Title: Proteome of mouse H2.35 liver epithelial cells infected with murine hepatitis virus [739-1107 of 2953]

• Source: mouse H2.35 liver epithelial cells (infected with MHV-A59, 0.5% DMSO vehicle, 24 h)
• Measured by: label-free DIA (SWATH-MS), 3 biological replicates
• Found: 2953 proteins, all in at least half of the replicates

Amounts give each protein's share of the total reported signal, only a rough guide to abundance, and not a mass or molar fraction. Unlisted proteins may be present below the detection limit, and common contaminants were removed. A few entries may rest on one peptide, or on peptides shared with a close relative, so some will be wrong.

Supt5h (Transcription elongation factor SPT5): 92 ppm; Ptges3 (Prostaglandin E synthase 3): 92 ppm; Slc25a1 (Tricarboxylate transport protein, mitochondrial): 92 ppm; Ccar2 (Cell cycle and apoptosis regulator protein 2): 91 ppm; Cops2 (COP9 signalosome complex subunit 2): 91 ppm; Txnrd1 (Thioredoxin reductase 1, cytoplasmic): 91 ppm; Apmap (Adipocyte plasma membrane-associated protein): 91 ppm; Acot13 (Acyl-coenzyme A thioesterase 13): 90 ppm; Lactb2 (Endoribonuclease LACTB2): 90 ppm; Larp7 (La-related protein 7): 90 ppm; Tmod3 (Tropomodulin-3): 90 ppm; Atp5f1e (ATP synthase F(1) complex subunit epsilon, mitochondrial): 90 ppm; Bop1 (Ribosome biogenesis protein BOP1): 90 ppm; Mogs (Mannosyl-oligosaccharide glucosidase): 89 ppm; Erp29 (Endoplasmic reticulum resident protein 29): 88 ppm; Vps26a (Vacuolar protein sorting-associated protein 26A): 88 ppm; Cfdp1 (Craniofacial development protein 1): 88 ppm; Ptpn11 (Tyrosine-protein phosphatase non-receptor type 11): 88 ppm; Hnrnpul1 (Heterogeneous nuclear ribonucleoprotein U-like protein 1): 88 ppm; Smarce1 (SWI/SNF-related matrix-associated actin-dependent regulator of chromatin subfamily E member 1): 87 ppm.
Sun2 (SUN domain-containing protein 2): 87 ppm; Pmpcb (Mitochondrial-processing peptidase subunit beta): 87 ppm; Jpt1 (Jupiter microtubule associated homolog 1): 87 ppm; Pmm2 (Phosphomannomutase 2): 87 ppm; Ubl4a (Ubiquitin-like protein 4A): 87 ppm; Ppat (Amidophosphoribosyltransferase): 87 ppm; Capns1 (Calpain small subunit 1): 86 ppm; Fen1 (Flap endonuclease 1): 86 ppm; Gclc (Glutamate--cysteine ligase catalytic subunit): 86 ppm; Pafah1b1 (Platelet-activating factor acetylhydrolase IB subunit beta): 86 ppm; Cat (Catalase): 85 ppm; Micos10 (MICOS complex subunit Mic10): 85 ppm; Brix1 (Ribosome biogenesis protein BRX1 homolog): 85 ppm; Hspa14 (Heat shock 70 kDa protein 14): 85 ppm; Me2 (NAD-dependent malic enzyme, mitochondrial): 84 ppm; Ndufv2 (NADH dehydrogenase [ubiquinone] flavoprotein 2, mitochondrial): 84 ppm; Naa25 (N-alpha-acetyltransferase 25, NatB auxiliary subunit): 84 ppm; Dhx15 (ATP-dependent RNA helicase DHX15): 84 ppm; Rap1b (Ras-related protein Rap-1b): 84 ppm; Nup133 (Nuclear pore complex protein Nup133): 84 ppm.
Chmp4b (Charged multivesicular body protein 4b): 84 ppm; Hdgfl2 (Hepatoma-derived growth factor-related protein 2): 84 ppm; Pym1 (Partner of Y14 and mago): 83 ppm; Bid (BH3-interacting domain death agonist): 82 ppm; Psmd9 (26S proteasome non-ATPase regulatory subunit 9): 82 ppm; Pdcd11 (Protein RRP5 homolog): 82 ppm; Tyms (Thymidylate synthase): 82 ppm; Sec23b (Protein transport protein Sec23B): 81 ppm; Metap1 (Methionine aminopeptidase 1): 81 ppm; Gfpt1 (Glutamine--fructose-6-phosphate aminotransferase [isomerizing] 1): 81 ppm; Pura (Transcriptional activator protein Pur-alpha): 81 ppm; Rab21 (Ras-related protein Rab-21): 81 ppm; Dtymk (Thymidylate kinase): 80 ppm; Zmpste24 (CAAX prenyl protease 1 homolog): 80 ppm; Dis3 (Exosome complex exonuclease RRP44): 79 ppm; Srrt (Serrate RNA effector molecule homolog): 79 ppm; Eif2ak2 (Interferon-induced, double-stranded RNA-activated protein kinase): 79 ppm; Dbt (Lipoamide acyltransferase component of branched-chain alpha-keto acid dehydrogenase complex, mitochondrial): 79 ppm; Xrcc1 (DNA repair protein XRCC1): 79 ppm; Fam98b (Protein FAM98B): 79 ppm.
Lypla2 (Acyl-protein thioesterase 2): 78 ppm; Tbc1d15 (TBC1 domain family member 15): 78 ppm; Ncaph (Condensin complex subunit 2): 78 ppm; Ncstn (Nicastrin): 78 ppm; Mrps34 (Small ribosomal subunit protein mS34): 77 ppm; Rrs1 (Ribosome biogenesis regulatory protein homolog): 77 ppm; Arf6 (ADP-ribosylation factor 6): 77 ppm; Ifi35 (Interferon-induced 35 kDa protein homolog): 77 ppm; Cltb (Clathrin light chain B): 76 ppm; Gstp1 (Glutathione S-transferase P 1): 76 ppm; Nup62 (Nuclear pore glycoprotein p62): 76 ppm; Lmf2 (Lipase maturation factor 2): 76 ppm; Hdac1 (Histone deacetylase 1): 76 ppm; Rpa3 (Replication protein A 14 kDa subunit): 75 ppm; Erp44 (Endoplasmic reticulum resident protein 44): 75 ppm; Chmp1a (Charged multivesicular body protein 1a): 75 ppm; Fam162a (Protein FAM162A): 75 ppm; Sec22b (Vesicle-trafficking protein SEC22b): 75 ppm; Rab5a (Ras-related protein Rab-5A): 75 ppm; Drg1 (Developmentally-regulated GTP-binding protein 1): 75 ppm.
Acad9 (Complex I assembly factor ACAD9, mitochondrial): 75 ppm; Snrpg (Small nuclear ribonucleoprotein G): 75 ppm; U2surp (U2 snRNP-associated SURP motif-containing protein): 74 ppm; Myadm (Myeloid-associated differentiation marker): 74 ppm; Ccdc124 (Coiled-coil domain-containing protein 124): 74 ppm; Atp13a1 (Endoplasmic reticulum transmembrane helix translocase): 74 ppm; Prpf3 (U4/U6 small nuclear ribonucleoprotein Prp3): 74 ppm; Ankfy1 (Rabankyrin-5): 74 ppm; Rbm28 (RNA-binding protein 28): 74 ppm; Ssb (Lupus La protein homolog): 74 ppm; Slc25a11 (Mitochondrial 2-oxoglutarate/malate carrier protein): 73 ppm; Nup93 (Nuclear pore complex protein Nup93): 73 ppm; Srsf9 (Serine/arginine-rich splicing factor 9): 73 ppm; Dnajb11 (DnaJ homolog subfamily B member 11): 73 ppm; Impdh2 (Inosine-5'-monophosphate dehydrogenase 2): 72 ppm; Ncbp1 (Nuclear cap-binding protein subunit 1): 72 ppm; Arpc5l (Actin-related protein 2/3 complex subunit 5-like protein): 72 ppm; Oga (Protein O-GlcNAcase): 72 ppm; Arl2 (ADP-ribosylation factor-like protein 2): 71 ppm; Sbf1 (Myotubularin-related protein 5): 71 ppm.
Ftsj3 (pre-rRNA 2'-O-ribose RNA methyltransferase FTSJ3): 71 ppm; Hexim1 (Protein HEXIM1): 71 ppm; Kpna3 (Importin subunit alpha-4): 71 ppm; Cops5 (COP9 signalosome complex subunit 5): 70 ppm; Nqo1 (NAD(P)H dehydrogenase [quinone] 1): 70 ppm; Ripor1 (Rho family-interacting cell polarization regulator 1): 70 ppm; Mlec (Malectin): 70 ppm; Cyb5r3 (NADH-cytochrome b5 reductase 3): 70 ppm; Ogt (UDP-N-acetylglucosamine--peptide N-acetylglucosaminyltransferase 110 kDa subunit): 70 ppm; Clptm1 (Putative lipid scramblase CLPTM1): 69 ppm; Zc3h15 (Zinc finger CCCH domain-containing protein 15): 69 ppm; Rheb (GTP-binding protein Rheb): 69 ppm; Ahcyl1 (S-adenosylhomocysteine hydrolase-like protein 1): 69 ppm; Cdc5l (Cell division cycle 5-like protein): 69 ppm; Dnmt1 (DNA (cytosine-5)-methyltransferase 1): 69 ppm; Ykt6 (Synaptobrevin homolog YKT6): 69 ppm; Eps8l2 (Epidermal growth factor receptor kinase substrate 8-like protein 2): 68 ppm; Rps15a (Small ribosomal subunit protein uS8): 68 ppm; Mrps27 (Small ribosomal subunit protein mS27): 68 ppm; Cbr1 (Carbonyl reductase [NADPH] 1): 68 ppm.
Wbp11 (WW domain-binding protein 11): 68 ppm; Luc7l2 (Putative RNA-binding protein Luc7-like 2): 68 ppm; Clpp (ATP-dependent Clp protease proteolytic subunit, mitochondrial): 68 ppm; Cbx1 (Chromobox protein homolog 1): 68 ppm; Ist1 (IST1 homolog): 67 ppm; Prpf4 (U4/U6 small nuclear ribonucleoprotein Prp4): 67 ppm; Ppp1cb (Serine/threonine-protein phosphatase PP1-beta catalytic subunit): 67 ppm; Rbbp9 (Serine hydrolase RBBP9): 67 ppm; Pcm1 (Pericentriolar material 1 protein): 67 ppm; Ogfr (Opioid growth factor receptor): 67 ppm; Rbm14 (RNA-binding protein 14): 67 ppm; 5a (Non-structural protein of 12.7 kDa) from Murine coronavirus: 66 ppm; Pak1ip1 (p21-activated protein kinase-interacting protein 1): 66 ppm; Phpt1 (14 kDa phosphohistidine phosphatase): 66 ppm; Ubqln2 (Ubiquilin-2): 65 ppm; Tubb4a (Tubulin beta-4A chain): 65 ppm; Prpsap2 (Phosphoribosyl pyrophosphate synthase-associated protein 2): 65 ppm; Nhp2 (H/ACA ribonucleoprotein complex subunit 2): 65 ppm; Atp1b3 (Sodium/potassium-transporting ATPase subunit beta-3): 65 ppm; Decr1 (2,4-dienoyl-CoA reductase [(3E)-enoyl-CoA-producing], mitochondrial): 65 ppm.
Pygb (Glycogen phosphorylase, brain form): 65 ppm; Palm3 (Paralemmin-3): 65 ppm; Mrps22 (Small ribosomal subunit protein mS22): 65 ppm; Nsfl1c (NSFL1 cofactor p47): 65 ppm; Aldh1l2 (Mitochondrial 10-formyltetrahydrofolate dehydrogenase): 65 ppm; Dcps (m7GpppX diphosphatase): 64 ppm; Nifk (MKI67 FHA domain-interacting nucleolar phosphoprotein): 64 ppm; Lsm8 (U6 snRNA-associated Sm-like protein LSm8): 64 ppm; Slc16a1 (Monocarboxylate transporter 1): 64 ppm; Copg2 (Coatomer subunit gamma-2): 64 ppm; Tradd (Tumor necrosis factor receptor type 1-associated DEATH domain protein): 64 ppm; Eef1e1 (Eukaryotic translation elongation factor 1 epsilon-1): 64 ppm; Cdk2 (Cyclin-dependent kinase 2): 64 ppm; Far1 (Fatty acyl-CoA reductase 1): 64 ppm; Adi1 (Acireductone dioxygenase): 64 ppm; Nup54 (Nuclear pore complex protein Nup54): 64 ppm; Flii (Protein flightless-1 homolog): 64 ppm; Lnpep (Leucyl-cystinyl aminopeptidase): 64 ppm; Gtpbp1 (GTP-binding protein 1): 64 ppm; Aip (AH receptor-interacting protein): 63 ppm.
Dnajb4 (DnaJ homolog subfamily B member 4): 63 ppm; Bcas2 (Pre-mRNA-splicing factor SPF27): 63 ppm; Hdlbp (Vigilin): 63 ppm; Cttn (Src substrate cortactin): 63 ppm; Hexb (Beta-hexosaminidase subunit beta): 63 ppm; Ugt1a7 (UDP-glucuronosyltransferase 1A7): 62 ppm; Scfd1 (Sec1 family domain-containing protein 1): 62 ppm; Pin4 (Peptidyl-prolyl cis-trans isomerase NIMA-interacting 4): 62 ppm; Mrpl46 (Large ribosomal subunit protein mL46): 62 ppm; Rbm17 (Splicing factor 45): 62 ppm; Tomm22 (Mitochondrial import receptor subunit TOM22 homolog): 61 ppm; Gstm2 (Glutathione S-transferase Mu 2): 61 ppm; Acot2 (Acyl-coenzyme A thioesterase 2, mitochondrial): 61 ppm; Snx9 (Sorting nexin-9): 61 ppm; Lin7c (Protein lin-7 homolog C): 61 ppm; Rrp9 (U3 small nucleolar RNA-interacting protein 2): 61 ppm; Ubr4 (E3 ubiquitin-protein ligase UBR4): 61 ppm; Map2k1 (Dual specificity mitogen-activated protein kinase kinase 1): 61 ppm; Sart1 (U4/U6.U5 tri-snRNP-associated protein 1): 61 ppm; Rpia (Ribose-5-phosphate isomerase): 61 ppm.
Vbp1 (Prefoldin subunit 3): 61 ppm; Glrx3 (Glutaredoxin-3): 60 ppm; Thumpd1 (THUMP domain-containing protein 1): 60 ppm; Usp10 (Ubiquitin carboxyl-terminal hydrolase 10): 60 ppm; Nudt5 (ADP-sugar pyrophosphatase): 60 ppm; Sec63 (Translocation protein SEC63 homolog): 60 ppm; Ap3b1 (AP-3 complex subunit beta-1): 60 ppm; Rab35 (Ras-related protein Rab-35): 60 ppm; Gtpbp4 (GTP-binding protein 4): 60 ppm; Akr7a2 (Aflatoxin B1 aldehyde reductase member 2): 59 ppm; Epha2 (Ephrin type-A receptor 2): 59 ppm; Pgm1 (Phosphoglucomutase-1): 59 ppm; Tm9sf4 (Transmembrane 9 superfamily member 4): 59 ppm; Tsr1 (Pre-rRNA-processing protein TSR1 homolog): 59 ppm; Mfge8 (Lactadherin): 59 ppm; Cab39 (Calcium-binding protein 39): 58 ppm; Itpr3 (Inositol 1,4,5-trisphosphate-gated calcium channel ITPR3): 58 ppm; Ccdc6 (Coiled-coil domain-containing protein 6): 58 ppm; Mrpl39 (Large ribosomal subunit protein mL39): 58 ppm; Mcm6 (DNA replication licensing factor MCM6): 58 ppm.
Spcs3 (Signal peptidase complex subunit 3): 58 ppm; Pbdc1 (Protein PBDC1): 57 ppm; Ndufb3 (NADH dehydrogenase [ubiquinone] 1 beta subcomplex subunit 3): 57 ppm; Elob (Elongin-B): 57 ppm; Marcksl1 (MARCKS-related protein): 57 ppm; Mydgf (Myeloid-derived growth factor): 57 ppm; Bola2 (BolA-like protein 2): 57 ppm; Tiprl (TIP41-like protein): 56 ppm; Adnp (Activity-dependent neuroprotector homeobox protein): 56 ppm; Dnaja3 (DnaJ homolog subfamily A member 3, mitochondrial): 56 ppm; Acot9 (Acyl-coenzyme A thioesterase 9, mitochondrial): 56 ppm; Yme1l1 (ATP-dependent zinc metalloprotease YME1L1): 56 ppm; Sh3gl1 (Endophilin-A2): 56 ppm; Dnph1 (5-hydroxymethyl-dUMP N-hydrolase): 55 ppm; Trnt1 (CCA tRNA nucleotidyltransferase 1, mitochondrial): 55 ppm; Ndufb4 (NADH dehydrogenase [ubiquinone] 1 beta subcomplex subunit 4): 55 ppm; Dr1 (Protein Dr1): 55 ppm; Thoc3 (THO complex subunit 3): 55 ppm; Fkbp9 (Peptidyl-prolyl cis-trans isomerase FKBP9): 55 ppm; Cstf1 (Cleavage stimulation factor subunit 1): 55 ppm.
Nop10 (H/ACA ribonucleoprotein complex subunit 3): 55 ppm; Nup153 (Nuclear pore complex protein Nup153): 55 ppm; Lpp (Lipoma-preferred partner homolog): 55 ppm; Mrps31 (Small ribosomal subunit protein mS31): 55 ppm; Nup160 (Nuclear pore complex protein Nup160): 55 ppm; Rras2 (Ras-related protein R-Ras2): 55 ppm; Fam50a (Protein FAM50A): 55 ppm; Gid8 (Glucose-induced degradation protein 8 homolog): 54 ppm; Hells (Lymphocyte-specific helicase): 54 ppm; Mtx2 (Metaxin-2): 54 ppm; Eif3m (Eukaryotic translation initiation factor 3 subunit M): 54 ppm; Nup88 (Nuclear pore complex protein Nup88): 54 ppm; Por (NADPH--cytochrome P450 reductase): 54 ppm; Rbm10 (RNA-binding protein 10): 54 ppm; Dad1 (Dolichyl-diphosphooligosaccharide--protein glycosyltransferase subunit DAD1): 54 ppm; Mthfd2 (Bifunctional methylenetetrahydrofolate dehydrogenase/cyclohydrolase, mitochondrial): 54 ppm; Arpc5 (Actin-related protein 2/3 complex subunit 5): 54 ppm; Rad21 (Double-strand-break repair protein rad21 homolog): 53 ppm; Tcea1 (Transcription elongation factor A protein 1): 53 ppm; Mat2a (S-adenosylmethionine synthase isoform type-2): 53 ppm.
Ddah2 (Putative hydrolase DDAH2): 53 ppm; Prim2 (DNA primase large subunit): 53 ppm; Grhpr (Glyoxylate reductase/hydroxypyruvate reductase): 53 ppm; Pelp1 (Proline-, glutamic acid- and leucine-rich protein 1): 53 ppm; Ptpn23 (Tyrosine-protein phosphatase non-receptor type 23): 53 ppm; Nup214 (Nuclear pore complex protein Nup214): 53 ppm; Psip1 (PC4 and SFRS1-interacting protein): 53 ppm; Polr2b (DNA-directed RNA polymerase II subunit RPB2): 53 ppm; Mrps30 (Large ribosomal subunit protein mL65): 52 ppm; Ndufs7 (NADH dehydrogenase [ubiquinone] iron-sulfur protein 7, mitochondrial): 52 ppm; Plscr1 (Phospholipid scramblase 1): 52 ppm; Emc7 (Endoplasmic reticulum membrane protein complex subunit 7): 52 ppm; Ethe1 (Persulfide dioxygenase ETHE1, mitochondrial): 52 ppm; Plaa (Phospholipase A-2-activating protein): 52 ppm; Ubap2l (Ubiquitin-associated protein 2-like): 52 ppm; Mtatp8 (ATP synthase F(0) complex subunit 8): 52 ppm; Trip13 (Pachytene checkpoint protein 2 homolog): 52 ppm; Ndufa6 (NADH dehydrogenase [ubiquinone] 1 alpha subcomplex subunit 6): 52 ppm; Bphl (Serine hydrolase BPHL): 52 ppm; Tnpo3 (Transportin-3): 52 ppm.
Bysl (Bystin): 52 ppm; Dnttip2 (Deoxynucleotidyltransferase terminal-interacting protein 2): 52 ppm; Trip10 (Cdc42-interacting protein 4): 52 ppm; Ublcp1 (Ubiquitin-like domain-containing CTD phosphatase 1): 52 ppm; Zcchc8 (Zinc finger CCHC domain-containing protein 8): 52 ppm; Derl1 (Derlin-1): 51 ppm; Gtf2f2 (General transcription factor IIF subunit 2): 51 ppm; Trappc3 (Trafficking protein particle complex subunit 3): 51 ppm; Acsl5 (Long-chain-fatty-acid--CoA ligase 5): 51 ppm; Ddx27 (Probable ATP-dependent RNA helicase DDX27): 51 ppm; Casp3 (Caspase-3): 51 ppm; Pgm2 (Phosphopentomutase): 51 ppm; Cdc73 (Parafibromin): 51 ppm; Cyp20a1 (Cytochrome P450 20A1): 50 ppm; Pigs (GPI-anchor transamidase component PIGS): 50 ppm; Txlna (Alpha-taxilin): 50 ppm; Creld2 (Protein disulfide isomerase Creld2): 50 ppm; Prdx6 (Peroxiredoxin-6): 50 ppm; Plgrkt (Plasminogen receptor (KT)): 50 ppm; Itga5 (Integrin alpha-5): 50 ppm.
Mlkl (Mixed lineage kinase domain-like protein): 50 ppm; Uqcrh (Cytochrome b-c1 complex subunit 6, mitochondrial): 50 ppm; Mphosph10 (U3 small nucleolar ribonucleoprotein protein MPP10): 50 ppm; Ppme1 (Protein phosphatase methylesterase 1): 50 ppm; Usp15 (Ubiquitin carboxyl-terminal hydrolase 15): 50 ppm; Hspb8 (Heat shock protein beta-8): 49 ppm; Luc7l3 (Luc7-like protein 3): 49 ppm; H2-K1 (H-2 class I histocompatibility antigen, K-D alpha chain): 49 ppm; Btf3l4 (Transcription factor BTF3 homolog 4): 49 ppm; Emc2 (ER membrane protein complex subunit 2): 49 ppm; Mecr (Enoyl-[acyl-carrier-protein] reductase, mitochondrial): 49 ppm; Stx12 (Syntaxin-12): 49 ppm; Tsfm (Elongation factor Ts, mitochondrial): 48 ppm; Nop14 (Nucleolar protein 14): 48 ppm; Degs1 (Sphingolipid delta(4)-desaturase DES1): 48 ppm; Slc25a20 (Mitochondrial carnitine/acylcarnitine carrier protein): 48 ppm; Ywhab (14-3-3 protein beta/alpha): 48 ppm; Gaa (Lysosomal alpha-glucosidase): 48 ppm; Try10 (Trypsin 10): 48 ppm; Sar1b (Small COPII coat GTPase SAR1B): 47 ppm.
Nhlrc2 (NHL repeat-containing protein 2): 47 ppm; Efl1 (Elongation factor-like GTPase 1): 47 ppm; Mrps7 (Small ribosomal subunit protein uS7m): 47 ppm; Gna11 (Guanine nucleotide-binding protein subunit alpha-11): 47 ppm; Mrpl47 (Large ribosomal subunit protein uL29m): 47 ppm; Myo1e (Unconventional myosin-Ie): 47 ppm; Vps36 (Vacuolar protein-sorting-associated protein 36): 47 ppm; Cotl1 (Coactosin-like protein): 47 ppm; Heatr1 (HEAT repeat-containing protein 1): 47 ppm; Pdxk (Pyridoxal kinase): 47 ppm; Ythdf3 (YTH domain-containing family protein 3): 47 ppm; Slc2a1 (Solute carrier family 2, facilitated glucose transporter member 1): 46 ppm; Ero1a (ERO1-like protein alpha): 46 ppm; Mmut (Methylmalonyl-CoA mutase, mitochondrial): 46 ppm; RO60 (RNA-binding protein Ro60): 46 ppm; Nup58 (Nucleoporin p58/p45): 46 ppm; Ppp3ca (Protein phosphatase 3 catalytic subunit alpha): 46 ppm; Hmbs (Porphobilinogen deaminase): 46 ppm; Mrps5 (Small ribosomal subunit protein uS5m): 46 ppm; Nfs1 (Cysteine desulfurase): 45 ppm.
Utp18 (U3 small nucleolar RNA-associated protein 18 homolog): 45 ppm; Mrpl37 (Large ribosomal subunit protein mL37): 45 ppm; Ptcd3 (Small ribosomal subunit protein mS39): 45 ppm; Rabep2 (Rab GTPase-binding effector protein 2): 45 ppm; Ppp1r12a (Protein phosphatase 1 regulatory subunit 12A): 45 ppm; Supt6h (Transcription elongation factor SPT6): 45 ppm; Nisch (Nischarin): 45 ppm; Psmf1 (Proteasome inhibitor PI31 subunit): 45 ppm; Cavin2 (Caveolae-associated protein 2): 45 ppm; Rhog (Rho-related GTP-binding protein RhoG): 44 ppm; Hibadh (3-hydroxyisobutyrate dehydrogenase, mitochondrial): 44 ppm; Erlin1 (Erlin-1): 44 ppm; Rab5b (Ras-related protein Rab-5B): 44 ppm; Exosc6 (Exosome complex component MTR3): 44 ppm; Arfip1 (Arfaptin-1): 43 ppm; Cops8 (COP9 signalosome complex subunit 8): 43 ppm; Dnajc10 (DnaJ homolog subfamily C member 10): 43 ppm; Mvd (Diphosphomevalonate decarboxylase): 43 ppm; Nenf (Neudesin): 43 ppm; Eif2b5 (Translation initiation factor eIF2B subunit epsilon): 43 ppm.
Fam91a1 (Protein FAM91A1): 43 ppm; Ppwd1 (Peptidylprolyl isomerase domain and WD repeat-containing protein 1): 43 ppm; Trip6 (Thyroid receptor-interacting protein 6): 43 ppm; Eif1ax (Eukaryotic translation initiation factor 1A, X-chromosomal): 43 ppm; Pon3 (Serum paraoxonase/lactonase 3): 43 ppm; Bms1 (BMS1 homolog, ribosome assembly protein (Yeast)): 43 ppm; Dhrs1 (Dehydrogenase/reductase SDR family member 1): 43 ppm; Mavs (Mitochondrial antiviral-signaling protein): 43 ppm; Agk (Acylglycerol kinase, mitochondrial): 43 ppm; Hint2 (Adenosine 5'-monophosphoramidase HINT2): 43 ppm; Rbm25 (RNA-binding protein 25): 42 ppm; Fundc2 (FUN14 domain-containing protein 2): 42 ppm; Sgpl1 (Sphingosine-1-phosphate lyase 1): 42 ppm; Aar2 (Protein AAR2 homolog): 42 ppm; Polr2e (DNA-directed RNA polymerases I, II, and III subunit RPABC1): 42 ppm; Sar1a (GTP-binding protein SAR1a): 42 ppm; Mrps16 (Small ribosomal subunit protein bS16m): 42 ppm; Ahctf1 (Protein ELYS): 42 ppm; Cep55 (Centrosomal protein of 55 kDa): 42 ppm; Ube3a (Ubiquitin-protein ligase E3A): 41 ppm.
Atp6v1g1 (V-type proton ATPase subunit G 1): 41 ppm; Ap1m1 (AP-1 complex subunit mu-1): 41 ppm; Nufip2 (FMR1-interacting protein NUFIP2): 41 ppm; Ik (Protein Red): 41 ppm; Ppie (Peptidyl-prolyl cis-trans isomerase E): 41 ppm; Eif2b2 (Translation initiation factor eIF2B subunit beta): 41 ppm; Fads2 (Acyl-CoA 6-desaturase): 41 ppm; Gga1 (ADP-ribosylation factor-binding protein GGA1): 41 ppm; Pwp2 (Periodic tryptophan protein 2 homolog): 41 ppm.